Felis catus ECPAS Ecm29 proteasome adaptor and scaffold

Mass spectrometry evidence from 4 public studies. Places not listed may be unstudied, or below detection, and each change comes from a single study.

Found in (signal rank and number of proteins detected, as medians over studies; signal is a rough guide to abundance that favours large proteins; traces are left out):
  renal medulla | rank 840 of 2400 (1 study)
  blood serum | rank 780 of 1600 (1 study)
  renal cortex | rank 1100 of 2600 (1 study)
  skeletal muscle | rank 1000 of 2100 (1 study)
  oocytes | rank 2000 of 3200 (1 study)